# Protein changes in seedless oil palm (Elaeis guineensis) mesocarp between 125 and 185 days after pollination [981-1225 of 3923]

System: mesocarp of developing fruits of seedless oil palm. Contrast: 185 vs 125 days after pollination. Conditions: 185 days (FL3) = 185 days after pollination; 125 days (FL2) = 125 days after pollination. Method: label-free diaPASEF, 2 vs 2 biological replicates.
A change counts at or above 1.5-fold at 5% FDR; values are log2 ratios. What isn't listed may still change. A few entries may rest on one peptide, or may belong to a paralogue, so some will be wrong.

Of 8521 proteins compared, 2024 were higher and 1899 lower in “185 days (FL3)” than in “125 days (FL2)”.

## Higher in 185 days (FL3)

| gene or accession | protein name | log2 ratio | same direction in |
| --- | --- | --- | --- |
| ncbi_105052083 | XP_010931088.3 putative HVA22-like protein g | +2.0 | 2/2 |
| ncbi_105042044 | XP_010917452.1 transmembrane protein 87A isoform X1 | +2.0 | 2/2 |
| ncbi_105048115 | XP_010925620.1 mitochondrial dicarboxylate/tricarboxylate transporter DTC | +2.0 | 2/2 |
| ncbi_105054937 | XP_010934889.2 putative invertase inhibitor | +2.0 | 2/2 |
| ncbi_105033746 | XP_010906954.1 uncharacterized protein LOC105033746 isoform X1 | +2.0 | 2/2 |
| ncbi_105033167 | XP_010906159.1 glycerophosphodiester phosphodiesterase GDPD6 | +2.0 | 2/2 |
| ncbi_105053650 | XP_029123019.1 photosystem I reaction center subunit IV A, chloroplastic-like | +1.9 | 2/2 |
| ncbi_105057401 | XP_010938304.1 acetate/butyrate--CoA ligase AAE7, peroxisomal | +1.9 | 2/2 |
| ncbi_105043065 | XP_010918781.1 uncharacterized protein LOC105043065 | +1.9 | 2/2 |
| ncbi_105054837 | XP_029123361.1 oxalate--CoA ligase isoform X1 | +1.9 | 2/2 |
| ncbi_105057462 | XP_010938380.1 uncharacterized protein LOC105057462 | +1.9 | 2/2 |
| ncbi_105044760 | XP_029120312.1 probable staphylococcal-like nuclease CAN1 isoform X1 | +1.9 | 2/2 |
| ncbi_105032080 | XP_010904732.1 protein sym-1 | +1.9 | 2/2 |
| ncbi_105040171 | XP_010914879.1 adenine nucleotide transporter BT1, chloroplastic/mitochondrial | +1.9 | 2/2 |
| ncbi_105045942 | XP_010922691.1 peroxidase 4 | +1.9 | 2/2 |
| ncbi_105059158 | XP_010940681.1 CLIP-associated protein | +1.9 | 2/2 |
| ncbi_105047025 | XP_010924103.1 peroxidase 72 | +1.9 | 2/2 |
| ncbi_105040265 | XP_010915023.1 acyl transferase 9 | +1.9 | 2/2 |
| ncbi_105042928 | XP_010918598.1 phosphoglucan phosphatase DSP4, amyloplastic isoform X1 | +1.9 | 2/2 |
| ncbi_105039062 | XP_010913343.1 pyrophosphate-energized vacuolar membrane proton pump | +1.9 | 2/2 |
| ncbi_105044786 | XP_010921098.1 cationic peroxidase 1 | +1.9 | 2/2 |
| ncbi_105045328 | XP_010921867.1 probable calcium-transporting ATPase 8, plasma membrane-type | +1.9 | 2/2 |
| ncbi_105053506 | XP_010932997.1 bifunctional epoxide hydrolase 2 | +1.9 | 2/2 |
| ncbi_105036337 | XP_010910411.1 calcium-binding mitochondrial carrier protein SCaMC-1 isoform X1 | +1.9 | 2/2 |
| ncbi_114913483 | XP_010911767.1 acyl-coenzyme A thioesterase 13 | +1.9 | 2/2 |
| ncbi_105049537 | XP_010927510.1 D-3-phosphoglycerate dehydrogenase 3, chloroplastic | +1.9 | 2/2 |
| ncbi_105036762 | XP_010910800.1 AP-1 complex subunit sigma-1 | +1.9 | 2/2 |
| ncbi_105058728 | XP_010940050.1 1-deoxy-D-xylulose 5-phosphate reductoisomerase, chloroplastic | +1.9 | 2/2 |
| ncbi_105061092 | XP_010943350.1 amino acid transporter AVT6A | +1.9 | 2/2 |
| ncbi_105061057 | XP_010943291.1 fasciclin-like arabinogalactan protein 2 | +1.9 | 2/2 |
| ncbi_105056821 | XP_010937450.1 copper-transporting ATPase PAA1, chloroplastic | +1.9 | 2/2 |
| ncbi_105032438 | XP_010905194.1 norbelladine 4'-O-methyltransferase isoform X1 | +1.9 | 2/2 |
| ncbi_105040437 | XP_010915257.1 NDR1/HIN1-like protein 13 | +1.9 | 2/2 |
| ncbi_105051936 | XP_010930888.1 uncharacterized protein LOC105051936 | +1.9 | 2/2 |
| ncbi_105054153 | XP_010933902.1 ABC transporter B family member 28 isoform X1 | +1.9 | 2/2 |
| ncbi_105036551 | XP_010910610.1 ABC transporter G family member 36 | +1.9 | 2/2 |
| ncbi_105032237 | XP_010904920.1 probable mitochondrial saccharopine dehydrogenase-like oxidoreductase At5g39410 | +1.9 | 2/2 |
| ncbi_105040242 | XP_010914977.1 probable sodium/metabolite cotransporter BASS2, chloroplastic isoform X1 | +1.9 | 2/2 |
| ncbi_105040231 | XP_010914961.1 plastidic ATP/ADP-transporter | +1.9 | 2/2 |
| ncbi_105043037 | XP_010918745.1 bifunctional L-3-cyanoalanine synthase/cysteine synthase 1, mitochondrial | +1.9 | 2/2 |
| ncbi_105050165 | XP_010928377.1 protein TIC 21, chloroplastic isoform X1 | +1.8 | 2/2 |
| ncbi_105047481 | XP_010924716.1 protein SYM1 isoform X1 | +1.8 | 2/2 |
| ncbi_105045349 | XP_010921895.1 glucan endo-1,3-beta-glucosidase | +1.8 | 2/2 |
| ncbi_105052303 | XP_010931373.1 protein FATTY ACID EXPORT 3, chloroplastic isoform X1 | +1.8 | 2/2 |
| ncbi_105037839 | XP_010911760.1 stearoyl-[acyl-carrier-protein] 9-desaturase 1, chloroplastic | +1.8 | 2/2 |
| ncbi_105052267 | XP_010931328.1 cationic peroxidase 1 | +1.8 | 2/2 |
| ncbi_105046553 | XP_010923472.1 PRA1 family protein F3 | +1.8 | 2/2 |
| ncbi_105039245 | XP_010913626.1 zinc finger protein CONSTANS-LIKE 4 | +1.8 | 2/2 |
| ncbi_105043174 | XP_010918922.1 ras-related protein RABC2a isoform X1 | +1.8 | 2/2 |
| ncbi_105048006 | XP_010925488.1 protein NDL1 isoform X1 | +1.8 | 2/2 |
| ncbi_105048177 | XP_010925692.1 GDSL esterase/lipase At5g45910 | +1.8 | 2/2 |
| ncbi_105044588 | XP_010920826.1 acyl-coenzyme A oxidase 4, peroxisomal | +1.8 | 2/2 |
| ncbi_105051517 | XP_010930304.1 outer envelope pore protein 37, chloroplastic isoform X1 | +1.8 | 2/2 |
| ncbi_105060558 | XP_010942627.1 uncharacterized protein LOC105060558 | +1.8 | 2/2 |
| ncbi_105044664 | XP_010920941.1 mitogen-activated protein kinase 5 | +1.8 | 2/2 |
| ncbi_105051165 | XP_010929776.1 SWI/SNF complex component SNF12 homolog | +1.8 | 2/2 |
| ncbi_105046742 | XP_010923735.1 ras-related protein Rab5A | +1.8 | 2/2 |
| ncbi_105036292 | XP_010910358.1 (+)-neomenthol dehydrogenase | +1.8 | 2/2 |
| ncbi_105038944 | XP_010913179.1 uncharacterized protein LOC105038944 | +1.8 | 2/2 |
| ncbi_105045844 | XP_010922568.1 monothiol glutaredoxin-S12, chloroplastic | +1.8 | 2/2 |
| ncbi_105041306 | XP_010916516.1 outer envelope protein 64, chloroplastic isoform X1 | +1.8 | 2/2 |

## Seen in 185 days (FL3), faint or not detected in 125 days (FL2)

| id | protein | replicates detected |
| --- | --- | --- |
| ncbi_105049421 | XP_010927355.1 pyrophosphate-energized vacuolar membrane proton pump | 2/2 |
| ncbi_105032656 | XP_010905459.1 vacuolar iron transporter 1.1 | 2/2 |
| ncbi_105047346 | XP_010924550.1 two pore calcium channel protein 1 isoform X1 | 2/2 |
| ncbi_105061164 | XP_010943429.1 cellulose synthase-like protein D2 | 2/2 |
| ncbi_105052051 | XP_010931047.1 protein MITOFERRINLIKE 1, chloroplastic | 2/2 |
| ncbi_105040667 | XP_010915616.1 embryonic protein DC-8 | 2/2 |
| ncbi_105054171 | XP_010933918.1 glutathione S-transferase U18-like | 2/2 |
| ncbi_105043444 | XP_010919291.1 uncharacterized protein C119.09c-like | 2/2 |
| ncbi_105052309 | XP_010931381.2 trans-cinnamate 4-monooxygenase | 2/2 |
| ncbi_105049902 | XP_010927988.1 amino acid transporter AVT6A | 2/2 |
| ncbi_105060288 | XP_019711297.1 WPP domain-interacting tail-anchored protein 1 isoform X1 | 2/2 |
| ncbi_105034313 | XP_010907720.1 cold-regulated 413 plasma membrane protein 2 | 2/2 |
| ncbi_105034442 | XP_010907919.1 probable protein phosphatase 2C 33 | 2/2 |
| ncbi_105042868 | XP_010918519.1 inorganic pyrophosphatase 2-like | 2/2 |
| ncbi_105057594 | XP_010938545.1 protein CLT1, chloroplastic | 2/2 |
| ncbi_105043317 | XP_010919121.1 sphingoid long-chain bases kinase 2, mitochondrial isoform X1 | 2/2 |
| ncbi_105039612 | XP_010914121.1 anthocyanidin 3-O-glucosyltransferase 7 | 2/2 |
| ncbi_105048187 | XP_029121651.1 cysteine proteinase inhibitor 1 | 2/2 |
| ncbi_105042952 | XP_010918629.1 peroxidase 44-like | 2/2 |
| ncbi_105059759 | XP_010941488.2 peroxidase 5 | 2/2 |
| ncbi_105057786 | XP_010938784.1 preprotein translocase subunit SCY2, chloroplastic | 2/2 |
| ncbi_105046531 | XP_010923442.1 HVA22-like protein k isoform X1 | 2/2 |
| ncbi_105047332 | XP_010924522.1 uncharacterized protein LOC105047332 | 2/2 |
| ncbi_105035406 | XP_010909253.1 mediator of RNA polymerase II transcription subunit 14 isoform X1 | 2/2 |
| ncbi_105046916 | XP_029120939.1 F-box protein PP2-B10 isoform X1 | 2/2 |
| ncbi_105044778 | XP_010921087.1 alanine--glyoxylate aminotransferase 2 homolog 3, mitochondrial | 2/2 |
| ncbi_105049311 | XP_010927220.1 oxysterol-binding protein-related protein 4C isoform X1 | 2/2 |
| ncbi_105040474 | XP_010915315.1 1-aminocyclopropane-1-carboxylate synthase 7 | 2/2 |
| ncbi_105060044 | XP_010941933.1 protein DETOXIFICATION 33 | 2/2 |
| ncbi_105033973 | XP_029117291.1 calcium-binding mitochondrial carrier protein SCaMC-1 isoform X1 | 2/2 |
| ncbi_105033125 | XP_019702100.1 IAA-amino acid hydrolase ILR1-like 6 | 2/2 |
| ncbi_105057961 | XP_010939001.1 uncharacterized protein LOC105057961 isoform X1 | 2/2 |
| ncbi_105037247 | XP_010911237.1 probable 3-beta-hydroxysteroid-Delta(8),Delta(7)-isomerase | 2/2 |
| ncbi_105041163 | XP_010916317.1 protein PIN-LIKES 2 | 2/2 |
| ncbi_105052142 | XP_010931155.1 peroxidase 1 | 2/2 |
| ncbi_105060462 | XP_010942483.1 uncharacterized protein LOC105060462 | 2/2 |
| ncbi_105050228 | XP_010928466.1 uncharacterized protein LOC105050228 | 2/2 |
| ncbi_105046815 | XP_010923842.1 protein DETOXIFICATION 18 | 2/2 |
| ncbi_105047268 | XP_010924427.1 3-deoxy-manno-octulosonate cytidylyltransferase, mitochondrial isoform X1 | 2/2 |
| ncbi_105041204 | XP_010916369.1 metal tolerance protein 7 | 2/2 |
| ncbi_105039163 | XP_010913501.1 LIM domain-containing protein WLIM1 | 2/2 |
| ncbi_105055660 | XP_010935871.1 uncharacterized protein LOC105055660 isoform X1 | 2/2 |
| ncbi_105053349 | XP_010932752.1 uncharacterized protein LOC105053349 | 2/2 |
| ncbi_105052956 | XP_010932244.1 ABC transporter B family member 26, chloroplastic | 2/2 |
| ncbi_105041627 | XP_010916896.1 UDP-glycosyltransferase 88A1 | 2/2 |
| ncbi_105060953 | XP_010943147.1 UPF0496 protein 1 | 2/2 |
| ncbi_105059951 | XP_029116191.1 uncharacterized protein LOC105059951 | 2/2 |
| ncbi_105059890 | XP_010941687.2 polygalacturonase QRT3-like | 2/2 |
| ncbi_105045604 | XP_010922256.1 putative glucan endo-1,3-beta-glucosidase GVI | 2/2 |
| ncbi_105039852 | XP_010914458.1 uncharacterized protein LOC105039852 | 2/2 |
| ncbi_105032487 | XP_010905243.1 L-ascorbate oxidase homolog | 2/2 |
| ncbi_105055959 | XP_010936306.1 PRA1 family protein F3 | 2/2 |
| ncbi_105032582 | XP_010905358.1 peroxisomal nicotinamide adenine dinucleotide carrier isoform X1 | 2/2 |
| ncbi_105054746 | XP_010934633.1 LOW QUALITY PROTEIN: uncharacterized protein At1g01500-like | 2/2 |
| ncbi_105042251 | XP_010917686.1 beta-galactosidase 5 | 2/2 |
| ncbi_105041330 | XP_010916559.1 beta-1,3-galactosyltransferase 7 | 2/2 |
| ncbi_105046411 | XP_010923290.2 calcineurin-binding protein 1 isoform X1 | 2/2 |
| ncbi_105051318 | XP_010929990.1 very-long-chain 3-oxoacyl-CoA reductase 1 | 2/2 |
| ncbi_105041428 | XP_010916703.1 uncharacterized protein LOC105041428 | 2/2 |
| ncbi_105053862 | XP_010933479.1 uncharacterized protein At2g38710 | 2/2 |
| ncbi_105058662 | XP_010939960.1 protein NRT1/ PTR FAMILY 8.3 | 2/2 |
| ncbi_105049146 | XP_010927017.1 CTL-like protein DDB_G0274487 | 2/2 |

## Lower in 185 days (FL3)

| id | protein name | log2 ratio | same direction in |
| --- | --- | --- | --- |
| ncbi_105035756 | XP_019702988.1 LOW QUALITY PROTEIN: AT-hook motif nuclear-localized protein 9-like | -1.8 | 2/2 |
| ncbi_105047061 | XP_019706671.1 uncharacterized protein LOC105047061 | -1.8 | 2/2 |
| ncbi_105053755 | XP_010933328.1 actin-depolymerizing factor 5 | -1.8 | 2/2 |
| ncbi_105050324 | XP_010928597.1 potassium transporter 23 | -1.8 | 2/2 |
| ncbi_105058569 | XP_010939871.1 uncharacterized protein LOC105058569 isoform X1 | -1.8 | 2/2 |
| ncbi_105045718 | XP_010922388.1 coatomer subunit zeta-1 isoform X1 | -1.8 | 2/2 |
| ncbi_105051740 | XP_010930631.1 serine carboxypeptidase-like 42 | -1.7 | 2/2 |
| ncbi_105032226 | XP_010904912.1 uncharacterized protein At4g28440 | -1.7 | 2/2 |
| ncbi_105042315 | XP_010917773.1 cytochrome c oxidase assembly protein COX19 | -1.7 | 2/2 |
| ncbi_105038368 | XP_010912459.1 40S ribosomal protein S10-1 isoform X1 | -1.7 | 2/2 |
| ncbi_105041682 | XP_010916977.1 uncharacterized oxidoreductase At4g09670 | -1.7 | 2/2 |
| ncbi_105042043 | XP_010917448.1 uncharacterized protein LOC105042043 isoform X1 | -1.7 | 2/2 |
| ncbi_105058145 | XP_010939269.1 glucan endo-1,3-beta-glucosidase 7 | -1.7 | 2/2 |
| ncbi_105037055 | XP_010911059.2 polyadenylate-binding protein RBP45 | -1.7 | 2/2 |
| ncbi_105047077 | XP_010924172.1 sorbitol dehydrogenase isoform X1 | -1.7 | 2/2 |
| ncbi_105045363 | XP_010921920.1 protein EARLY RESPONSIVE TO DEHYDRATION 15 | -1.7 | 2/2 |
| ncbi_105040244 | XP_010914985.1 bifunctional pinoresinol-lariciresinol reductase 2 isoform X1 | -1.7 | 2/2 |
| ncbi_105035979 | XP_010910002.1 alpha-galactosidase 1 | -1.7 | 2/2 |
| ncbi_105034805 | XP_010908400.1 PHD finger protein ALFIN-LIKE 1 | -1.7 | 2/2 |
| ncbi_105050632 | XP_010929026.1 protein FERTILITY RESTORER RF2, mitochondrial | -1.7 | 2/2 |
| ncbi_105050763 | XP_010929208.1 cytochrome c oxidase subunit 6b-3 isoform X1 | -1.7 | 2/2 |
| ncbi_105038223 | XP_019703901.1 uncharacterized protein LOC105038223 | -1.7 | 2/2 |
| ncbi_105047872 | XP_010925290.1 18.1 kDa class I heat shock protein | -1.7 | 2/2 |
| ncbi_105032788 | XP_010905656.1 30S ribosomal protein S31, mitochondrial | -1.7 | 2/2 |
| ncbi_105035573 | XP_010909477.1 membrane steroid-binding protein 1 | -1.7 | 2/2 |
| ncbi_105034303 | XP_010907703.1 signal recognition particle 14 kDa protein | -1.7 | 2/2 |
| ncbi_105055068 | XP_010935076.1 cold shock protein 2 | -1.7 | 2/2 |
| ncbi_105043969 | XP_010920027.1 uncharacterized protein LOC105043969 | -1.7 | 2/2 |
| ncbi_105039660 | XP_029118714.1 uncharacterized protein LOC105039660 isoform X1 | -1.7 | 2/2 |
| ncbi_105055716 | XP_010935958.1 ABC transporter I family member 19 | -1.7 | 2/2 |
| ncbi_105036466 | XP_010910533.1 cysteine proteinase inhibitor 1 | -1.7 | 2/2 |
| ncbi_105061552 | XP_010943942.1 LOW QUALITY PROTEIN: 4-coumarate--CoA ligase-like 4 | -1.7 | 2/2 |
| ncbi_105044190 | XP_010920306.1 eukaryotic translation initiation factor | -1.7 | 2/2 |
| ncbi_105038569 | XP_010912721.1 22.7 kDa class IV heat shock protein | -1.7 | 2/2 |
| ncbi_105036399 | XP_010910470.1 PLASMODESMATA CALLOSE-BINDING PROTEIN 3 | -1.7 | 2/2 |
| ncbi_105042161 | XP_010917572.1 protein YLS3 | -1.7 | 2/2 |
| ncbi_105060011 | XP_010941862.1 protein DMR6-LIKE OXYGENASE 2 | -1.7 | 2/2 |
| ncbi_105056093 | XP_010936473.1 glycine-rich RNA-binding protein 2, mitochondrial isoform X1 | -1.7 | 2/2 |
| ncbi_105046670 | XP_010923629.1 protein SPIRAL1-like 1 | -1.7 | 2/2 |
| ncbi_12079457 | YP_006073089.1 ATP synthase CF1 alpha subunit | -1.7 | 2/2 |
| ncbi_105048092 | XP_010925588.1 uncharacterized protein LOC105048092 | -1.7 | 2/2 |
| ncbi_105043906 | XP_029120028.1 uncharacterized protein LOC105043906 | -1.7 | 2/2 |
| ncbi_105040064 | XP_019703513.2 LOW QUALITY PROTEIN: probable disease resistance protein RF45 | -1.7 | 2/2 |
| ncbi_105045417 | XP_010921988.1 beta-galactosidase 8 isoform X1 | -1.7 | 2/2 |
| ncbi_105034027 | XP_010907351.1 RNA-binding protein CP33, chloroplastic | -1.7 | 2/2 |
| ncbi_105054636 | XP_010934501.1 light-harvesting complex-like protein 3 isotype 1, chloroplastic | -1.7 | 2/2 |
| ncbi_105039720 | XP_010914286.1 uncharacterized protein LOC105039720 | -1.7 | 2/2 |
| ncbi_105041172 | XP_010916331.1 LOW QUALITY PROTEIN: cyclic phosphodiesterase | -1.7 | 2/2 |
| ncbi_105057475 | XP_010938392.1 serine/arginine-rich-splicing factor SR34 | -1.7 | 2/2 |
| ncbi_105033123 | XP_010906089.1 ATP-dependent Clp protease adapter protein CLPS1, chloroplastic | -1.7 | 2/2 |
| ncbi_105054034 | XP_010933713.1 beta-fructofuranosidase 1 | -1.7 | 2/2 |
| ncbi_105048052 | XP_010925541.1 receptor-like protein kinase HSL1 | -1.7 | 2/2 |
| ncbi_105051630 | XP_019708186.1 endochitinase EP3 | -1.7 | 2/2 |
| ncbi_105036588 | XP_010910643.2 LOW QUALITY PROTEIN: receptor protein kinase TMK1 | -1.7 | 2/2 |
| ncbi_105060351 | XP_010942321.1 respiratory burst oxidase homolog protein C | -1.7 | 2/2 |
| ncbi_105032340 | XP_010905071.1 splicing factor U2af large subunit B isoform X1 | -1.6 | 2/2 |
| ncbi_105034635 | XP_010908156.1 organelle RRM domain-containing protein 2, mitochondrial | -1.6 | 2/2 |
| ncbi_105043289 | XP_010919083.1 SUMO-conjugating enzyme SCE1 | -1.6 | 2/2 |
| ncbi_105059341 | XP_029124474.1 sorbitol dehydrogenase | -1.6 | 2/2 |
| ncbi_105054243 | XP_010934027.1 nascent polypeptide-associated complex subunit alpha-like protein 4 | -1.6 | 2/2 |
| ncbi_105057481 | XP_010938405.1 sm-like protein LSM4 | -1.6 | 2/2 |

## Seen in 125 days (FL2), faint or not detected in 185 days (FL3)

| gene or accession | description | replicates detected |
| --- | --- | --- |
| ncbi_105051015 | XP_010929566.1 ACT domain-containing protein ACR4 isoform X1 | 2/2 |
| ncbi_105053439 | XP_010932890.1 nucleolar protein 14 isoform X1 | 2/2 |
| ncbi_105032053 | XP_010904696.1 leucine-rich repeat protein 1 | 2/2 |
| ncbi_105060920 | XP_010943104.1 uncharacterized protein LOC105060920 | 2/2 |
| ncbi_105050658 | XP_010929073.1 UDP-glycosyltransferase 71K1 | 2/2 |
| ncbi_105056072 | XP_010936439.1 protein DROOPING LEAF | 2/2 |
| ncbi_105058887 | XP_010940248.1 protein seele | 2/2 |
| ncbi_105048056 | XP_010925545.1 NADP-dependent malic enzyme isoform X1 | 2/2 |
| ncbi_105054731 | XP_010934612.1 membrane protein of ER body-like protein isoform X1 | 2/2 |
| ncbi_105055556 | XP_029123552.1 CBS domain-containing protein DDB_G0289609 isoform X1 | 2/2 |
| ncbi_105059044 | XP_010940488.1 U-box domain-containing protein 33 | 2/2 |
| ncbi_105038268 | XP_010912316.2 uncharacterized protein LOC105038268 | 2/2 |
| ncbi_105055447 | XP_010935558.1 transcription factor TCP7 | 2/2 |
| ncbi_105043255 | XP_010919036.1 protein CURVATURE THYLAKOID 1B, chloroplastic | 2/2 |
| ncbi_105049973 | XP_019701854.1 receptor-like serine/threonine-protein kinase SD1-8 | 2/2 |
| ncbi_105051544 | XP_010930345.1 uncharacterized protein LOC105051544 | 2/2 |
| ncbi_105052906 | XP_010932192.1 chitinase-like protein 1 | 2/2 |
| ncbi_105031955 | XP_010904556.1 protein indeterminate-domain 5, chloroplastic | 2/2 |
| ncbi_105051586 | XP_010930416.1 microtubule-associated protein TORTIFOLIA1 | 2/2 |
| ncbi_105040277 | XP_010915038.1 crocetin glucosyltransferase, chloroplastic | 2/2 |
| ncbi_105044598 | XP_010920847.1 zinc finger CCCH domain-containing protein 33 | 2/2 |
| ncbi_105061472 | XP_029116640.1 uncharacterized protein LOC105061472 isoform X1 | 2/2 |
| ncbi_105034203 | XP_010907563.1 oligopeptide transporter 3 isoform X1 | 2/2 |
| ncbi_105041982 | XP_010917367.1 pectinesterase 3 isoform X1 | 2/2 |
| ncbi_105047804 | XP_029121159.1 LOW QUALITY PROTEIN: protein IQ-DOMAIN 31-like | 2/2 |
| ncbi_105039250 | XP_010913632.1 anthocyanidin 3-O-glucosyltransferase 7 | 2/2 |
| ncbi_105056369 | XP_010936841.1 deoxymugineic acid synthase 1-D | 2/2 |
| ncbi_105035869 | XP_029118867.1 uncharacterized protein LOC105035869 | 2/2 |
| ncbi_105051256 | XP_010929906.1 fatty-acid-binding protein 1 | 2/2 |
| ncbi_105051018 | XP_010929580.1 uncharacterized protein LOC105051018 | 2/2 |
| ncbi_105056555 | XP_010937078.1 AP2-like ethylene-responsive transcription factor BBM1 | 2/2 |
| ncbi_105061200 | XP_010943476.1 thioredoxin-like protein CDSP32, chloroplastic | 2/2 |
| ncbi_105052306 | XP_010931378.1 RNA-binding protein 28 | 2/2 |
| ncbi_105060997 | XP_010943209.2 LOW QUALITY PROTEIN: leucine-rich repeat receptor-like serine/threonine-protein kinase BAM1 | 2/2 |
| ncbi_105051104 | XP_010929698.1 protein COFACTOR ASSEMBLY OF COMPLEX C SUBUNIT B CCB1, chloroplastic | 2/2 |
| ncbi_105042368 | XP_010917841.1 protein RRP6-like 2 | 2/2 |
| ncbi_105050752 | XP_010929189.1 uncharacterized protein LOC105050752 | 2/2 |
| ncbi_105060016 | XP_010941870.1 CCG-binding protein 1 | 2/2 |
| ncbi_105032631 | XP_010905428.1 187-kDa microtubule-associated protein AIR9 isoform X1 | 2/2 |
| ncbi_105033173 | XP_010906166.1 uncharacterized protein LOC105033173 | 2/2 |
| ncbi_105047002 | XP_010924066.1 NAC domain-containing protein 18 | 2/2 |
| ncbi_105054874 | XP_010934806.1 uncharacterized protein LOC105054874 | 2/2 |
| ncbi_109506321 | XP_019708727.1 centromere protein V | 2/2 |
| ncbi_105039047 | XP_010913324.1 ESCRT-related protein CHMP1 | 2/2 |
| ncbi_105048400 | XP_010925996.1 16.9 kDa class I heat shock protein 2 | 2/2 |
| ncbi_105041915 | XP_010917285.1 uncharacterized protein LOC105041915 isoform X1 | 2/2 |
| ncbi_105035639 | XP_010909561.1 anthocyanidin reductase ((2S)-flavan-3-ol-forming) | 2/2 |
| ncbi_105051262 | XP_010929911.1 tRNA wybutosine-synthesizing protein 2/3/4 isoform X1 | 2/2 |
| ncbi_105052682 | XP_010931890.1 vesicle-associated protein 4-2 | 2/2 |
| ncbi_105041309 | XP_010916525.1 probable LRR receptor-like serine/threonine-protein kinase At1g53440 isoform X1 | 2/2 |
| ncbi_105033071 | XP_029117044.1 protein IQ-DOMAIN 1 isoform X1 | 2/2 |
| ncbi_105041980 | XP_010917366.1 probable pectinesterase/pectinesterase inhibitor 12 | 2/2 |
| ncbi_105042567 | XP_010918150.1 thioredoxin-like protein CDSP32, chloroplastic | 2/2 |
| ncbi_105046430 | XP_010923314.1 protein EARLY FLOWERING 5 | 2/2 |
| ncbi_105045783 | XP_010922520.1 cucumber peeling cupredoxin | 2/2 |
| ncbi_105052497 | XP_010931627.1 pre-mRNA splicing factor SR-like 1 isoform X1 | 2/2 |
| ncbi_105051277 | XP_010929922.1 coilin isoform X1 | 2/2 |
| ncbi_105037142 | XP_010911141.1 abscisic acid receptor PYR1-like | 2/2 |
| ncbi_105050729 | XP_010929159.1 cinnamoyl-CoA reductase 1 | 2/2 |
| ncbi_105032217 | XP_010904898.1 receptor-like protein kinase HSL1 | 2/2 |
| ncbi_105048608 | XP_010926262.1 inositol-3-phosphate synthase | 2/2 |